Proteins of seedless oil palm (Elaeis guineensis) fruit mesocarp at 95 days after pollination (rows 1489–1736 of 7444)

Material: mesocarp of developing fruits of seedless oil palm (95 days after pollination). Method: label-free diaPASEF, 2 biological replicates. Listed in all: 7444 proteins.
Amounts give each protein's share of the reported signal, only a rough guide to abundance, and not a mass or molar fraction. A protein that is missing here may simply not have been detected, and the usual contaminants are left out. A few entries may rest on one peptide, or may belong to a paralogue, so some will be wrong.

• ncbi_105057477 XP_010938396.1 beta-glucosidase 22 [100 ppm]
• ncbi_105060694 XP_010942803.1 glucose-6-phosphate isomerase, cytosolic 1 [100 ppm]
• ncbi_105034541 XP_010908053.1 succinate dehydrogenase subunit 6, mitochondrial [100 ppm]
• ncbi_105044845 XP_010921183.1 eukaryotic translation initiation factor 2 subunit beta [100 ppm]
• ncbi_105038061 XP_010912053.1 probable splicing factor 3A subunit 1 [100 ppm]
• ncbi_105059141 XP_010940664.2 NADH dehydrogenase [ubiquinone] 1 alpha subcomplex subunit 9, mitochondrial [100 ppm]
• ncbi_105055569 XP_010935717.1 cell division cycle protein 48 homolog [100 ppm]
• ncbi_105041025 XP_019704482.1 uncharacterized protein LOC105041025 [100 ppm]
• ncbi_105041339 XP_010916574.1 eukaryotic translation initiation factor 5B isoform X1 [100 ppm]
• ncbi_105042128 XP_010917533.1 eukaryotic translation initiation factor 2 subunit alpha homolog [100 ppm]
• ncbi_105053266 XP_010932671.1 probable NAD(P)H dehydrogenase (quinone) FQR1-like 2 [100 ppm]
• ncbi_105038414 XP_010912526.1 patellin-3 [100 ppm]
• ncbi_105032994 XP_010905907.1 chlorophyll a-b binding protein CP24 10A, chloroplastic-like [100 ppm]
• ncbi_105061159 XP_010943424.1 lysosomal Pro-X carboxypeptidase [100 ppm]
• ncbi_105043264 XP_010919046.1 arginase 1, mitochondrial [100 ppm]
• ncbi_105042003 XP_010917402.1 40S ribosomal protein SA [100 ppm]
• ncbi_105053192 XP_010932576.1 16.0 kDa heat shock protein, peroxisomal [100 ppm]
• ncbi_105036181 XP_010910244.1 UDP-D-apiose/UDP-D-xylose synthase 2 [100 ppm]
• ncbi_105048331 XP_010925924.1 putative ubiquitin-conjugating enzyme E2 38 [100 ppm]
• ncbi_105060178 XP_010942088.1 leucine aminopeptidase 2, chloroplastic [100 ppm]
• ncbi_105058330 XP_010939515.1 V-type proton ATPase subunit D [100 ppm]
• ncbi_105032501 XP_010905259.1 3-oxo-Delta(4,5)-steroid 5-beta-reductase isoform X1 [100 ppm]
• ncbi_105040209 XP_010914939.2 26S proteasome regulatory subunit 8 homolog A [100 ppm]
• ncbi_105042230 XP_010917651.1 sec-independent protein translocase protein TATA, chloroplastic isoform X1 [100 ppm]
• ncbi_105053193 XP_010932577.1 uncharacterized protein LOC105053193 [100 ppm]
• ncbi_105037348 XP_010925610.2 aspartate aminotransferase, mitochondrial [100 ppm]
• ncbi_105057295 XP_019710497.1 ubiquitin-40S ribosomal protein S27a [100 ppm]
• ncbi_105058060 XP_010939143.1 eukaryotic translation initiation factor 6-2 [100 ppm]
• ncbi_105060625 XP_010942712.2 60 kDa jasmonate-induced protein [100 ppm]
• ncbi_105041750 XP_010917066.1 soluble inorganic pyrophosphatase 1 isoform X1 [100 ppm]
• ncbi_105041117 XP_010916235.1 NADH dehydrogenase [ubiquinone] iron-sulfur protein 1, mitochondrial [99 ppm]
• ncbi_105038092 XP_010912089.1 ubiquitin carboxyl-terminal hydrolase 6 [99 ppm]
• ncbi_105032393 XP_019701840.1 selenium-binding protein 1 isoform X1 [99 ppm]
• ncbi_105044127 XP_010920222.1 ER membrane protein complex subunit 8/9 homolog [99 ppm]
• ncbi_105044125 XP_010920221.1 LOW QUALITY PROTEIN: primary amine oxidase [99 ppm]
• ncbi_105044537 XP_010920772.1 putative receptor protein kinase ZmPK1 [99 ppm]
• ncbi_105033041 XP_010905987.1 60S ribosomal protein L10a [99 ppm]
• ncbi_105047087 XP_010924184.1 uncharacterized protein LOC105047087 isoform X1 [99 ppm]
• ncbi_105046296 XP_010923154.1 proliferating cell nuclear antigen [99 ppm]
• ncbi_105041426 XP_010916701.1 uncharacterized protein LOC105041426 [99 ppm]
• ncbi_105061416 XP_010943758.1 la protein 1 [99 ppm]
• ncbi_105034635 XP_010908156.1 organelle RRM domain-containing protein 2, mitochondrial [98 ppm]
• ncbi_105046507 XP_010923399.1 fatty-acid-binding protein 1 [98 ppm]
• ncbi_105035477 XP_010909347.1 thioredoxin-like protein HCF164, chloroplastic [98 ppm]
• ncbi_105034427 XP_010907892.1 ras GTPase-activating protein-binding protein 1 isoform X1 [98 ppm]
• ncbi_105040605 XP_010915540.1 probable 2-oxoglutarate-dependent dioxygenase AOP1 [98 ppm]
• ncbi_105040491 XP_010915345.1 40S ribosomal protein S24-1 [98 ppm]
• ncbi_105049180 XP_019707460.1 probable protein phosphatase 2C 59 [98 ppm]
• ncbi_105058496 XP_010939749.1 universal stress protein PHOS34 [98 ppm]
• ncbi_105058713 XP_010940035.1 uncharacterized protein LOC105058713 [98 ppm]
• ncbi_12079428 YP_006073145.1 ribosomal protein S19 [98 ppm]
• ncbi_105048664 XP_019707090.2 SEC12-like protein 2 [98 ppm]
• ncbi_105045714 XP_010922384.1 protein MIZU-KUSSEI 1-like [97 ppm]
• ncbi_105038477 XP_010912582.1 TOM1-like protein 4 [97 ppm]
• ncbi_105041751 XP_010917068.2 expansin-A10-like isoform X1 [97 ppm]
• ncbi_105050324 XP_010928597.1 potassium transporter 23 [97 ppm]
• ncbi_105037560 XP_019703400.1 uncharacterized protein LOC105037560 [97 ppm]
• ncbi_105053084 XP_010932409.1 60S ribosomal protein L27a-3 [97 ppm]
• ncbi_105039587 XP_010914081.1 probable cyclic nucleotide-gated ion channel 14 [97 ppm]
• ncbi_105041902 XP_010917271.1 glutamate decarboxylase [97 ppm]
• ncbi_105057765 XP_010938757.1 probable glutathione peroxidase 5 [97 ppm]
• ncbi_105034201 XP_010907558.1 probable bifunctional methylthioribulose-1-phosphate dehydratase/enolase-phosphatase E1 [97 ppm]
• ncbi_105040195 XP_010914922.1 early nodulin-93 [97 ppm]
• ncbi_105038179 XP_010912195.1 pyruvate kinase 1, cytosolic [96 ppm]
• ncbi_105041606 XP_010916865.1 probable protein phosphatase 2C 41 [96 ppm]
• ncbi_105059287 XP_010940832.1 LOW QUALITY PROTEIN: pyruvate dehydrogenase E1 component subunit alpha-3, chloroplastic [96 ppm]
• ncbi_105042889 XP_010918554.1 AT-hook motif nuclear-localized protein 9 [96 ppm]
• ncbi_105041257 XP_010916441.1 16.9 kDa class I heat shock protein 2 [96 ppm]
• ncbi_105047471 XP_010924703.1 probable LRR receptor-like serine/threonine-protein kinase At1g53430 isoform X1 [96 ppm]
• ncbi_105047824 XP_010925218.1 heme oxygenase 1, chloroplastic [96 ppm]
• ncbi_105050426 XP_010928734.1 YTH domain-containing protein ECT4 [95 ppm]
• ncbi_105054472 XP_010934292.1 uncharacterized protein At1g03900 [95 ppm]
• ncbi_105054939 XP_010934892.1 stomatin-like protein 2, mitochondrial [95 ppm]
• ncbi_105034975 XP_010908644.1 glutamate dehydrogenase 1, mitochondrial isoform X1 [95 ppm]
• ncbi_105032860 XP_010905741.2 BSD domain-containing protein C22A12.14c [95 ppm]
• ncbi_105048987 XP_019707144.1 non-specific lipid transfer protein GPI-anchored 1 isoform X1 [95 ppm]
• ncbi_105039467 XP_010913926.1 60S ribosomal protein L6 [95 ppm]
• ncbi_105035484 XP_010909353.1 syntaxin-132 [95 ppm]
• ncbi_105034847 XP_010908458.1 uncharacterized protein LOC105034847 [95 ppm]
• ncbi_105038554 XP_010912701.1 ras-related protein RABA2a [95 ppm]
• ncbi_105038379 XP_010912470.1 uncharacterized protein LOC105038379 [95 ppm]
• ncbi_105044990 XP_010921430.1 probable NADH dehydrogenase [ubiquinone] 1 alpha subcomplex subunit 5, mitochondrial [95 ppm]
• ncbi_105060868 XP_010943025.1 NADH-ubiquinone oxidoreductase subunit 8 [95 ppm]
• ncbi_105058432 XP_010939670.1 protein EXORDIUM-like 1 [94 ppm]
• ncbi_105059322 XP_010940884.1 plant UBX domain-containing protein 8 [94 ppm]
• ncbi_105036027 XP_010910065.1 UPF0664 stress-induced protein C29B12.11c [94 ppm]
• ncbi_105060857 XP_010943010.1 tuliposide A-converting enzyme 2, chloroplastic [94 ppm]
• ncbi_105057487 [94 ppm]
• ncbi_105050479 XP_010928827.2 LOW QUALITY PROTEIN: zinc finger CCCH domain-containing protein 31 [94 ppm]
• ncbi_105056055 XP_010936418.1 titin [94 ppm]
• ncbi_105040305 XP_010915078.1 uncharacterized protein LOC105040305 [94 ppm]
• ncbi_105032661 XP_010905469.1 uncharacterized protein LOC105032661 [94 ppm]
• ncbi_105047107 XP_010924217.1 uncharacterized protein LOC105047107 [94 ppm]
• ncbi_105046010 XP_010922782.1 probable inactive receptor kinase At5g58300 [94 ppm]
• ncbi_105043728 XP_010919697.1 LOW QUALITY PROTEIN: 3-isopropylmalate dehydratase small subunit 3-like [94 ppm]
• ncbi_105058884 XP_019711064.1 homoserine kinase [94 ppm]
• ncbi_105060112 XP_010942028.1 coatomer subunit gamma-2 isoform X1 [94 ppm]
• ncbi_105046299 XP_010923158.1 protein SSUH2 homolog [93 ppm]
• ncbi_105050713 XP_010929133.1 protein transport protein SEC13 homolog B [93 ppm]
• ncbi_105048270 XP_019707552.1 BURP domain-containing protein 6 [93 ppm]
• ncbi_105038844 XP_010913060.1 photosystem I reaction center subunit XI, chloroplastic [93 ppm]
• ncbi_105050874 XP_010929387.1 60S acidic ribosomal protein P3 [93 ppm]
• ncbi_105036769 XP_019703242.1 acetolactate synthase small subunit 1, chloroplastic [93 ppm]
• ncbi_105050145 XP_029121955.1 CBS domain-containing protein CBSX1, chloroplastic isoform X1 [93 ppm]
• ncbi_105059095 XP_010940596.1 peptidyl-prolyl cis-trans isomerase CYP19-3 [93 ppm]
• ncbi_105032340 XP_010905071.1 splicing factor U2af large subunit B isoform X1 [93 ppm]
• ncbi_105038136 XP_010912146.1 uncharacterized protein LOC105038136 isoform X1 [93 ppm]
• ncbi_105040267 XP_010915026.1 46 kDa FK506-binding nuclear protein [93 ppm]
• ncbi_105046244 XP_010923076.1 30S ribosomal protein S31, chloroplastic [92 ppm]
• ncbi_105041258 XP_010916442.1 probable calcium-binding protein CML18 [92 ppm]
• ncbi_105046638 XP_010923592.1 UDP-glucose 6-dehydrogenase 4 [92 ppm]
• ncbi_105047024 XP_010924102.1 26S proteasome regulatory subunit S10B homolog B [92 ppm]
• ncbi_105046147 XP_010922976.1 farnesyl pyrophosphate synthase [92 ppm]
• ncbi_105058407 XP_010939633.1 uncharacterized protein LOC105058407 [92 ppm]
• ncbi_105045750 XP_010922435.1 60S ribosomal protein L35 [92 ppm]
• ncbi_105057478 XP_010938397.2 translationally-controlled tumor protein homolog [92 ppm]
• ncbi_105054079 XP_010933786.1 plasma membrane ATPase 3 [92 ppm]
• ncbi_105038605 XP_010912763.1 eukaryotic translation initiation factor 2 subunit gamma [92 ppm]
• ncbi_105053260 XP_010932660.1 DEAD-box ATP-dependent RNA helicase 38 [92 ppm]
• ncbi_105054629 XP_010934495.1 uncharacterized protein LOC105054629 [92 ppm]
• ncbi_105046837 XP_029121194.1 L-ascorbate oxidase homolog [92 ppm]
• ncbi_105060712 XP_010942826.1 glucan endo-1,3-beta-glucosidase 7 [91 ppm]
• ncbi_105048001 XP_010925482.1 T-complex protein 1 subunit gamma [91 ppm]
• ncbi_105049140 XP_010927007.1 T-complex protein 1 subunit epsilon [91 ppm]
• ncbi_105046663 XP_010923622.1 mitochondrial import receptor subunit TOM5 homolog [91 ppm]
• ncbi_105056959 XP_010937656.1 probable mediator of RNA polymerase II transcription subunit 37c [91 ppm]
• ncbi_105042425 XP_019704883.1 uncharacterized protein LOC105042425 isoform X1 [91 ppm]
• ncbi_105053549 XP_010933064.1 thylakoid lumenal 29 kDa protein, chloroplastic isoform X1 [91 ppm]
• ncbi_105041122 XP_029119225.1 binding partner of ACD11 1 isoform X1 [91 ppm]
• ncbi_105044225 XP_010920353.1 UDP-glucose:glycoprotein glucosyltransferase [91 ppm]
• ncbi_105050668 XP_010929081.1 H/ACA ribonucleoprotein complex subunit 2-like protein [91 ppm]
• ncbi_105056096 XP_029123687.1 LOW QUALITY PROTEIN: probable inactive purple acid phosphatase 1 [91 ppm]
• ncbi_105052443 XP_010931548.1 cysteine proteinase inhibitor 12 [91 ppm]
• ncbi_105038596 XP_010912748.1 uncharacterized protein LOC105038596 [91 ppm]
• ncbi_105044072 XP_010920170.1 trans-resveratrol di-O-methyltransferase [91 ppm]
• ncbi_105049040 XP_010926877.1 uncharacterized protein At2g27730, mitochondrial [91 ppm]
• ncbi_105039062 XP_010913343.1 pyrophosphate-energized vacuolar membrane proton pump [91 ppm]
• ncbi_105033308 XP_019707464.1 peroxidase 5 [91 ppm]
• ncbi_105034440 XP_029117459.1 peptidyl-prolyl cis-trans isomerase A1-like isoform X1 [91 ppm]
• ncbi_105045680 XP_010922346.1 selenoprotein H [91 ppm]
• ncbi_105055078 XP_010935090.1 signal peptidase complex catalytic subunit SEC11A [91 ppm]
• ncbi_105045978 XP_010922741.1 probable chalcone--flavonone isomerase 3 [90 ppm]
• ncbi_105051281 XP_010929929.1 rhodanese-like domain-containing protein 11, chloroplastic isoform X1 [90 ppm]
• ncbi_105045078 XP_010921546.1 cytosolic endo-beta-N-acetylglucosaminidase 1 [90 ppm]
• ncbi_105044732 XP_010921022.1 uncharacterized protein LOC105044732 [90 ppm]
• ncbi_105038875 XP_010913095.1 adenosylhomocysteinase [90 ppm]
• ncbi_105039426 XP_010913861.1 cinnamoyl-CoA reductase 1 [90 ppm]
• ncbi_105055699 XP_010935934.1 uncharacterized protein LOC105055699 [90 ppm]
• ncbi_105049137 XP_010927004.2 50S ribosomal protein L1, chloroplastic [90 ppm]
• ncbi_105060862 XP_010943015.1 tuliposide A-converting enzyme 2, chloroplastic [90 ppm]
• ncbi_105046578 XP_010923507.1 LOW QUALITY PROTEIN: RNA-binding protein 47 [89 ppm]
• ncbi_105037165 XP_010911159.1 NADH dehydrogenase [ubiquinone] flavoprotein 1, mitochondrial [89 ppm]
• ncbi_105058906 XP_010940278.1 protein DJ-1 homolog D [89 ppm]
• ncbi_105040088 XP_010914764.1 pto-interacting protein 1 [89 ppm]
• ncbi_105053658 XP_010933211.3 photosystem II reaction center PSB28 protein, chloroplastic [89 ppm]
• ncbi_105056224 XP_010936646.1 peroxidase 72 [89 ppm]
• ncbi_105055994 XP_010936351.2 chaperone protein ClpB3, chloroplastic isoform X1 [89 ppm]
• ncbi_105053515 XP_010933011.1 SAP-like protein BP-73 isoform X1 [89 ppm]
• ncbi_105033566 XP_010906727.1 14 kDa proline-rich protein DC2.15 [89 ppm]
• ncbi_105042133 XP_010917535.1 6-phosphogluconate dehydrogenase, decarboxylating 3, chloroplastic [89 ppm]
• ncbi_105061160 XP_010943422.1 uncharacterized protein At1g32220, chloroplastic [89 ppm]
• ncbi_105044722 XP_010921011.1 ferritin-3, chloroplastic isoform X1 [89 ppm]
• ncbi_105052325 XP_010931400.1 uncharacterized protein LOC105052325 [89 ppm]
• ncbi_105059913 XP_029116244.1 oxygen-dependent coproporphyrinogen-III oxidase, chloroplastic isoform X1 [89 ppm]
• ncbi_105047770 XP_010925144.1 LOW QUALITY PROTEIN: potassium channel AKT1-like [88 ppm]
• ncbi_105057102 XP_010937859.1 arginine--tRNA ligase, cytoplasmic isoform X1 [88 ppm]
• ncbi_105038159 XP_010912173.1 nucleoid-associated protein At2g24020, chloroplastic [88 ppm]
• ncbi_105038658 XP_010912835.1 argininosuccinate synthase, chloroplastic [88 ppm]
• ncbi_105053130 XP_010932479.1 formate--tetrahydrofolate ligase [88 ppm]
• ncbi_105056968 XP_010937672.1 THO complex subunit 4A [88 ppm]
• ncbi_105056638 XP_010937204.1 peptidyl-prolyl cis-trans isomerase NIMA-interacting 4 [88 ppm]
• ncbi_105052302 XP_010931371.1 tRNA-aminoacylation cofactor arc1 isoform X1 [88 ppm]
• ncbi_105050431 XP_010928748.1 glucan endo-1,3-beta-glucosidase 6 [88 ppm]
• ncbi_109505728 XP_019705405.1 mitochondrial import receptor subunit TOM9-2 [88 ppm]
• ncbi_105057651 XP_010938624.1 protein DELETION OF SUV3 SUPPRESSOR 1(I) [88 ppm]
• ncbi_105056367 XP_010936839.1 non-functional NADPH-dependent codeinone reductase 2 [88 ppm]
• ncbi_105044793 XP_010921107.1 proactivator polypeptide-like 1 isoform X1 [87 ppm]
• ncbi_105059363 XP_010940938.1 histone H1 [87 ppm]
• ncbi_105034007 XP_010907332.1 UPF0613 protein PB24D3.06c [87 ppm]
• ncbi_105038589 XP_010912740.1 cytochrome B5 [87 ppm]
• ncbi_105040320 XP_010915108.1 uncharacterized protein LOC105040320 isoform X1 [87 ppm]
• ncbi_105032502 XP_010905261.1 3-oxo-Delta(4,5)-steroid 5-beta-reductase [87 ppm]
• ncbi_105041427 XP_010916702.1 uncharacterized protein LOC105041427 [87 ppm]
• ncbi_105042966 XP_010918651.1 protein TRI1 [87 ppm]
• ncbi_105052971 XP_010932263.1 glycosyl hydrolase 5 family protein [87 ppm]
• ncbi_105059768 XP_010941498.1 GDSL esterase/lipase LIP-4 [87 ppm]
• ncbi_105035730 XP_010909702.1 AT-hook motif nuclear-localized protein 1 [87 ppm]
• ncbi_105039821 XP_010914406.1 bifunctional 3-dehydroquinate dehydratase/shikimate dehydrogenase, chloroplastic isoform X1 [87 ppm]
• ncbi_105033934 XP_010907221.1 probable methionine--tRNA ligase [86 ppm]
• ncbi_105051934 XP_010930884.1 long chain acyl-CoA synthetase 9, chloroplastic [86 ppm]
• ncbi_105043627 XP_010919538.1 vesicle-associated protein 1-1 isoform X1 [86 ppm]
• ncbi_105054441 XP_010934247.1 eukaryotic translation initiation factor [86 ppm]
• ncbi_105045786 XP_010922490.1 leucine aminopeptidase isoform X1 [86 ppm]
• ncbi_105047161 XP_010924271.1 iron-sulfur cluster assembly protein 1 [86 ppm]
• ncbi_105033017 XP_010905945.1 UBP1-associated protein 2B [86 ppm]
• ncbi_105051700 XP_010930561.1 phosphoribosylamine--glycine ligase isoform X1 [86 ppm]
• ncbi_105043691 XP_010919653.1 expansin-B5 [86 ppm]
• ncbi_105061211 XP_010943497.3 LOW QUALITY PROTEIN: mechanosensitive ion channel protein 6-like [86 ppm]
• ncbi_105039819 XP_010914405.1 bifunctional 3-dehydroquinate dehydratase/shikimate dehydrogenase, chloroplastic [86 ppm]
• ncbi_105035331 XP_010909170.1 NEDD8-conjugating enzyme Ubc12 [85 ppm]
• ncbi_105057732 XP_010938730.1 T-complex protein 1 subunit eta [85 ppm]
• ncbi_105052649 XP_010931836.1 calcium homeostasis endoplasmic reticulum protein [85 ppm]
• ncbi_105052222 XP_010931262.1 mitochondrial import inner membrane translocase subunit Tim9 [85 ppm]
• ncbi_105045067 XP_010921529.1 protein SHORT ROOT IN SALT MEDIUM 1 [85 ppm]
• ncbi_105047964 XP_010925425.1 nucleosome assembly protein 1 [85 ppm]
• ncbi_105055164 XP_010935208.1 GDSL esterase/lipase At4g16230 isoform X1 [85 ppm]
• ncbi_105059867 XP_010941651.1 glycine cleavage system H protein 2, mitochondrial [85 ppm]
• ncbi_105045512 XP_010922124.1 proteasome subunit alpha type-3 [85 ppm]
• ncbi_105059219 XP_010940757.1 pyruvate kinase 1, cytosolic [85 ppm]
• ncbi_105032115 XP_010904770.1 CASP-like protein 1E1 [85 ppm]
• ncbi_105033726 XP_010906932.1 signal recognition particle 9 kDa protein [85 ppm]
• ncbi_105053832 XP_010933439.1 NADH dehydrogenase [ubiquinone] 1 beta subcomplex subunit 10-B [85 ppm]
• ncbi_105035702 XP_010909657.1 glycine-rich RNA-binding protein 4, mitochondrial isoform X1 [85 ppm]
• ncbi_105042448 XP_010917973.1 glucan endo-1,3-beta-glucosidase 11 [84 ppm]
• ncbi_105042421 XP_010917924.1 protein WVD2-like 4 [84 ppm]
• ncbi_105051784 XP_010930686.2 ultraviolet-B receptor UVR8 isoform X1 [84 ppm]
• ncbi_105033990 XP_010907304.1 peroxisomal (S)-2-hydroxy-acid oxidase [84 ppm]
• ncbi_105060672 XP_010942771.1 coatomer subunit gamma-2 [84 ppm]
• ncbi_105048484 XP_010926097.1 NADH dehydrogenase [ubiquinone] iron-sulfur protein 1, mitochondrial [84 ppm]
• ncbi_105036067 XP_010910113.1 heat shock 70 kDa protein 8 [84 ppm]
• ncbi_105049829 XP_010927893.1 calreticulin-3 [84 ppm]
• ncbi_105049338 XP_010927262.1 7-deoxyloganetin glucosyltransferase [83 ppm]
• ncbi_105041527 XP_010916783.1 histone H3-like centromeric protein CSE4 [83 ppm]
• ncbi_109505733 XP_029119723.1 superoxide dismutase [83 ppm]
• ncbi_105034396 XP_010907841.1 protein MODIFIER OF SNC1 11 [83 ppm]
• ncbi_105051557 XP_019708216.1 NADH dehydrogenase [ubiquinone] 1 beta subcomplex subunit 3-A [83 ppm]
• ncbi_105045638 XP_010922291.1 laccase-17 [83 ppm]
• ncbi_105051724 XP_010930603.2 methylthioribose-1-phosphate isomerase [83 ppm]
• ncbi_105035578 XP_010909483.1 uncharacterized protein LOC105035578 [83 ppm]
• ncbi_105037303 XP_010911288.1 uncharacterized protein LOC105037303 [83 ppm]
• ncbi_105050858 XP_010929354.1 macrophage migration inhibitory factor homolog [83 ppm]
• ncbi_105038412 XP_010912522.1 transmembrane 9 superfamily member 1 [83 ppm]
• ncbi_105046906 XP_010923958.1 early nodulin-like protein 3 [83 ppm]
• ncbi_105052841 XP_010932095.1 AT-hook motif nuclear-localized protein 10 [83 ppm]
• ncbi_105038603 XP_010912757.1 probable V-type proton ATPase subunit H isoform X1 [83 ppm]
• ncbi_105056389 XP_010936870.1 anthranilate synthase beta subunit 2, chloroplastic [83 ppm]
• ncbi_105049439 XP_019708060.1 syntaxin-81 [83 ppm]
• ncbi_105056886 XP_010937542.1 NADPH-dependent aldo-keto reductase, chloroplastic isoform X1 [83 ppm]
• ncbi_105053402 XP_010932832.1 stem-specific protein TSJT1 [83 ppm]
• ncbi_105036451 XP_010910520.2 polyadenylate-binding protein RBP45 [83 ppm]
• ncbi_105036823 XP_010910856.1 epoxide hydrolase 1, partial [83 ppm]
• ncbi_105042577 XP_010918164.1 glutathione S-transferase F11 [83 ppm]
• ncbi_105039111 XP_010913416.1 pyrophosphate--fructose 6-phosphate 1-phosphotransferase subunit beta [83 ppm]
• ncbi_105033433 XP_010906541.1 oryzain alpha chain [83 ppm]
• ncbi_105042038 XP_029119459.1 probable nucleoredoxin 1 [82 ppm]
• ncbi_105048026 XP_010925517.1 profilin-1 [82 ppm]
• ncbi_105053206 XP_010932593.1 HMG-Y-related protein A [82 ppm]
• ncbi_105038112 XP_010912107.1 proteasome subunit beta type-5 [82 ppm]